# Coenzyme Q and dolichols in human plasma from adults with normal liver histology

Plasma from adults with normal liver histology, collected during standard-of-care surgery, was extracted by a Bligh and Dyer procedure. Coenzyme Q (ubiquinone, the mitochondrial electron carrier) and dolichols (long polyisoprenoid lipids used in protein glycosylation) were measured by targeted mass spectrometry.

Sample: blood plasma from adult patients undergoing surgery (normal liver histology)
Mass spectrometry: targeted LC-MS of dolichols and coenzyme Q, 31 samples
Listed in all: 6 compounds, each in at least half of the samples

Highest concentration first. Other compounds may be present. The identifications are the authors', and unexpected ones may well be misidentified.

Coenzyme Q10
Coenzyme Q9
Dolichol-19
Dolichol-18
Dolichol-17
Dolichol-20

Coenzyme Q10, the main human form, far exceeds coenzyme Q9, and dolichols with 17 to 20 isoprene units are minor components.